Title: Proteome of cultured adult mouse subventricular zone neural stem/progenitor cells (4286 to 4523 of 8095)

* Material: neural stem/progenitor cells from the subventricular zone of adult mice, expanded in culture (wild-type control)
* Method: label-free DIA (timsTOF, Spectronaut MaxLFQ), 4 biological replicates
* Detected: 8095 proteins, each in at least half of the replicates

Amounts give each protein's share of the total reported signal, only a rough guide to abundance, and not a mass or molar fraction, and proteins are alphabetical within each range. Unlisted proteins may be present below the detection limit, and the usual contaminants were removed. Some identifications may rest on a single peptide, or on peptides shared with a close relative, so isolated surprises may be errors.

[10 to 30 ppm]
gene_name	description
Aasdhppt	L-aminoadipate-semialdehyde dehydrogenase-phosphopantetheinyl transferase
Actr8	Actin-related protein 8
Amacr	Alpha-methylacyl-CoA racemase
Ano10	Anoctamin-10
Ap3m2	AP-3 complex subunit mu-2
Araf	Serine/threonine-protein kinase A-Raf
Ascc2	Activating signal cointegrator 1 complex subunit 2
Aspm	Abnormal spindle-like microcephaly-associated protein homolog
Atat1	Alpha-tubulin N-acetyltransferase 1
Atp6ap2	Renin receptor
Atrn	Attractin
Auh	Methylglutaconyl-CoA hydratase, mitochondrial
Bcat1	Branched-chain-amino-acid aminotransferase, cytosolic
Bcat2	Branched-chain-amino-acid aminotransferase, mitochondrial
Bcl2l1	Bcl-2-like protein 1
Bloc1s1	Biogenesis of lysosome-related organelles complex 1 subunit 1
Brd8	Bromodomain-containing protein 8
Camlg	Guided entry of tail-anchored proteins factor CAMLG
Ccdc137	Coiled-coil domain-containing protein 137
Ccm2	Cerebral cavernous malformations protein 2 homolog
Ccnb1	G2/mitotic-specific cyclin-B1
Ccnk	Cyclin-K
Ccs	Copper chaperone for superoxide dismutase
Cd47	Leukocyte surface antigen CD47
Cdc20	Cell division cycle protein 20 homolog
Cdca7	Cell division cycle-associated protein 7
Cdk17	Cyclin-dependent kinase 17
Cdk7	Cyclin-dependent kinase 7
Cep41	Centrosomal protein of 41 kDa
Cfap418	Cilia- and flagella-associated protein 418
Chac2	Putative glutathione-specific gamma-glutamylcyclotransferase 2
Chchd1	Small ribosomal subunit protein mS37
Chtop	Chromatin target of PRMT1 protein
Ciao3	Cytosolic iron-sulfur assembly component 3
Clp1	Polyribonucleotide 5'-hydroxyl-kinase Clp1
Cmpk2	UMP-CMP kinase 2, mitochondrial
Cnot6	CCR4-NOT transcription complex subunit 6
Comtd1	Catechol O-methyltransferase domain-containing protein 1
Cox11	Cytochrome c oxidase assembly protein COX11, mitochondrial
Cox15	Heme A synthase COX15
Cox17	Cytochrome c oxidase copper chaperone
Cox7a2l	Cytochrome c oxidase subunit 7A2-like, mitochondrial
Cp	Ceruloplasmin
Cst3	Cystatin-C
Ctsz	Cathepsin Z
Cyth2	Cytohesin-2
Daglb	Diacylglycerol lipase-beta
Ddx31	ATP-dependent DNA helicase DDX31
Dgkz	Diacylglycerol kinase zeta
Dhx33	ATP-dependent RNA helicase DHX33
Diaph2	Protein diaphanous homolog 2
Dmwd	Dystrophia myotonica WD repeat-containing protein
Dock4	Dedicator of cytokinesis protein 4
Dvl2	Segment polarity protein dishevelled homolog DVL-2
Dym	Dymeclin
Ednrb	Endothelin receptor type B
Eipr1	EARP and GARP complex-interacting protein 1
Erf	ETS domain-containing transcription factor ERF
Erlin1	Erlin-1
Ezr	Ezrin
Faap100	Fanconi anemia core complex-associated protein 100
Faim	Fas apoptotic inhibitory molecule 1
Fam234b	Protein FAM234B
Fbxo38	F-box only protein 38
Fndc3c1	Fibronectin type III domain containing protein 3C1
Fntb	Protein farnesyltransferase subunit beta
Frmd4a	FERM domain-containing protein 4A
Fsd1	Fibronectin type III and SPRY domain-containing protein 1
Galk2	N-acetylgalactosamine kinase
Gatb	Glutamyl-tRNA(Gln) amidotransferase subunit B, mitochondrial
Get1	Guided entry of tail-anchored proteins factor 1
Ggps1	Geranylgeranyl pyrophosphate synthase
Gins1	DNA replication complex GINS protein PSF1
Gins4	DNA replication complex GINS protein SLD5
Gk	Glycerol kinase
Gle1	mRNA export factor GLE1
Gnpda2	Glucosamine-6-phosphate deaminase 2
Gpat4	Glycerol-3-phosphate acyltransferase 4
Gpatch1	G patch domain-containing protein 1
Gpatch8	G patch domain-containing protein 8
Gpc6	Glypican-6
Gpcpd1	Glycerophosphocholine phosphodiesterase GPCPD1
H1-0	Histone H1.0
Hagh	Hydroxyacylglutathione hydrolase, mitochondrial
Hax1	HCLS1-associated protein X-1
Higd1a	HIG1 domain family member 1A, mitochondrial
Hmg20a	High mobility group protein 20A
Hs1bp3	HCLS1-binding protein 3
Ift172	Intraflagellar transport protein 172 homolog
Ints11	Integrator complex subunit 11
Isg20l2	Interferon-stimulated 20 kDa exonuclease-like 2
Itga9	Integrin alpha-9
Itpr1	Inositol 1,4,5-trisphosphate-gated calcium channel ITPR1
Jak1	Tyrosine-protein kinase JAK1
Kcna2	Potassium voltage-gated channel subfamily A member 2
Khdc4	KH homology domain-containing protein 4
Kif21a	Kinesin-like protein KIF21A
Klhl25	Kelch-like protein 25
Kmt2c	Histone-lysine N-methyltransferase 2C
Knstrn	Small kinetochore-associated protein
Krr1	KRR1 small subunit processome component homolog
L3hypdh	Trans-L-3-hydroxyproline dehydratase
Lamtor5	Ragulator complex protein LAMTOR5
Lrba	Lipopolysaccharide-responsive and beige-like anchor protein
Lrrc41	Leucine-rich repeat-containing protein 41
Magi3	Membrane-associated guanylate kinase, WW and PDZ domain-containing protein 3
Mapda	N6-Methyl-AMP deaminase
Metap1d	Methionine aminopeptidase 1D, mitochondrial
Mgat2	Alpha-1,6-mannosyl-glycoprotein 2-beta-N-acetylglucosaminyltransferase
Mif4gd	MIF4G domain-containing protein
Mocs2	Molybdopterin synthase catalytic subunit
Morf4l2	Mortality factor 4-like protein 2
Mpp1	55 kDa erythrocyte membrane protein
Mrfap1	MORF4 family-associated protein 1
Mrpl27	Large ribosomal subunit protein bL27m
Mrps17	Small ribosomal subunit protein uS17m
Mtnd5	NADH-ubiquinone oxidoreductase chain 5
Mvb12a	Multivesicular body subunit 12A
Myo1e	Unconventional myosin-Ie
Nagpa	N-acetylglucosamine-1-phosphodiester alpha-N-acetylglucosaminidase
Nat2	Arylamine N-acetyltransferase 2
Nbn	Nibrin
Nckipsd	NCK-interacting protein with SH3 domain
Ncoa2	Nuclear receptor coactivator 2
Ncoa6	Nuclear receptor coactivator 6
Nek6	Serine/threonine-protein kinase Nek6
Nenf	Neudesin
Nol4l	Nucleolar protein 4-like
Nr2f6	Nuclear receptor subfamily 2 group F member 6
Nsmce2	E3 SUMO-protein ligase NSE2
Ntm	Neurotrimin
Nusap1	Nucleolar and spindle-associated protein 1
Odr4	Protein odr-4 homolog
Orc2	Origin recognition complex subunit 2
Orc5	Origin recognition complex subunit 5
P33monox	Putative monooxygenase p33MONOX
Pafah2	Platelet-activating factor acetylhydrolase 2, cytoplasmic
Palmd	Palmdelphin
Pan2	PAN2-PAN3 deadenylation complex catalytic subunit Pan2
Pars2	Probable proline--tRNA ligase, mitochondrial
Pdk3	[Pyruvate dehydrogenase (acetyl-transferring)] kinase isozyme 3, mitochondrial
Pex19	Peroxisomal biogenesis factor 19
Pex3	Peroxisomal biogenesis factor 3
Pigx	GPI alpha-1,4-mannosyltransferase I, stabilizing subunit
Plcl2	Inactive phospholipase C-like protein 2
Pld1	Phospholipase D1
Pole2	DNA polymerase epsilon subunit 2
Polr2d	DNA-directed RNA polymerase II subunit RPB4
Polr3c	DNA-directed RNA polymerase III subunit RPC3
Polr3h	DNA-directed RNA polymerase III subunit RPC8
Pomt1	Protein O-mannosyl-transferase 1
Ppil2	RING-type E3 ubiquitin-protein ligase PPIL2
Ppip5k2	Inositol hexakisphosphate and diphosphoinositol-pentakisphosphate kinase 2
Ppp1r37	Protein phosphatase 1 regulatory subunit 37
Prmt9	Protein arginine N-methyltransferase 9
Pten	Phosphatidylinositol 3,4,5-trisphosphate 3-phosphatase and dual-specificity protein phosphatase PTEN
Q3UE31	Uncharacterized protein KIAA0930 homolog
Q8VE95	UPF0598 protein C8orf82 homolog
Q9D937	Uncharacterized protein C11orf98 homolog
Qtrt1	Queuine tRNA-ribosyltransferase catalytic subunit 1
R3hcc1	R3H and coiled-coil domain-containing protein 1
Ralgapa2	Ral GTPase-activating protein subunit alpha-2
Rbm38	RNA-binding protein 38
Rbx1	E3 ubiquitin-protein ligase RBX1
Reep5	Receptor expression-enhancing protein 5
Rere	Arginine-glutamic acid dipeptide repeats protein
Retreg2	Reticulophagy regulator 2
Rev3l	DNA polymerase zeta catalytic subunit
Rex1bd	Required for excision 1-B domain-containing protein
Rmnd5a	E3 ubiquitin-protein ligase RMND5A
Rnaset2a/Rnaset2b	Ribonuclease T2-A
Rnf181	E3 ubiquitin-protein ligase RNF181
Rpe	Ribulose-phosphate 3-epimerase
Rpp38	Ribonuclease P protein subunit p38
Rtf2	Replication termination factor 2
Rtkn2	Rhotekin-2
Sap18	Histone deacetylase complex subunit SAP18
Scaf4	SR-related and CTD-associated factor 4
Senp7	Sentrin-specific protease 7
Shq1	Protein SHQ1 homolog
Sin3b	Paired amphipathic helix protein Sin3b
Ska3	SKA complex subunit 3
Slain2	SLAIN motif-containing protein 2
Slc25a51	Mitochondrial nicotinamide adenine dinucleotide transporter SLC25A51
Slc27a3	Long-chain fatty acid transport protein 3
Slc30a1	Proton-coupled zinc antiporter SLC30A1
Slc7a5	Large neutral amino acids transporter small subunit 1
Slitrk2	SLIT and NTRK-like protein 2
Spart	Spartin
Spns1	Protein spinster homolog 1
Spry4	Protein sprouty homolog 4
Ssh2	Protein phosphatase Slingshot homolog 2
Stk25	Serine/threonine-protein kinase 25
Stk38	Serine/threonine-protein kinase 38
Stn1	CST complex subunit STN1
Sumf1	Formylglycine-generating enzyme
Surf2	Surfeit locus protein 2
Synj2	Synaptojanin-2
Taf1	Transcription initiation factor TFIID subunit 1
Tango6	Transport and Golgi organization protein 6 homolog
Tapt1	Transmembrane anterior posterior transformation protein 1
Tasor	Protein TASOR
Tbc1d22a	TBC1 domain family member 22A
Tbck	TBC domain-containing protein kinase-like protein
Tfdp1	Transcription factor Dp-1
Thrsp	Thyroid hormone-inducible hepatic protein
Tle3	Transducin-like enhancer protein 3
Tmem165	Putative divalent cation/proton antiporter TMEM165
Tmem201	Transmembrane protein 201
Tpgs2	Tubulin polyglutamylase complex subunit 2
Traf6	TNF receptor-associated factor 6
Trappc2l	Trafficking protein particle complex subunit 2-like protein
Triap1	TP53-regulated inhibitor of apoptosis 1
Trim27	Zinc finger protein RFP
Ttc4	Tetratricopeptide repeat protein 4
Ttk	Dual specificity protein kinase TTK
Ttl	Tubulin--tyrosine ligase
Tut1	Speckle targeted PIP5K1A-regulated poly(A) polymerase
Twnk	Twinkle mtDNA helicase
Txlng	Gamma-taxilin
Ube2g1	Ubiquitin-conjugating enzyme E2 G1
Utp14b	U3 small nucleolar RNA-associated protein 14 homolog B
Uxs1	UDP-glucuronic acid decarboxylase 1
Vangl2	Vang-like protein 2
Vps26c	Vacuolar protein sorting-associated protein 26C
Wdr76	WD repeat-containing protein 76
Wwox	WW domain-containing oxidoreductase
Xrcc3	DNA repair protein XRCC3
Xxylt1	Xyloside xylosyltransferase 1
Yeats2	YEATS domain-containing protein 2
Ythdc1	YTH domain-containing protein 1
Zc3h13	Zinc finger CCCH domain-containing protein 13
Zdhhc13	Palmitoyltransferase ZDHHC13
Zdhhc17	Palmitoyltransferase ZDHHC17
Zmynd11	Zinc finger MYND domain-containing protein 11
Znf622	Cytoplasmic 60S subunit biogenesis factor ZNF622
Znfx1	NFX1-type zinc finger-containing protein 1
Zswim8	Zinc finger SWIM domain-containing protein 8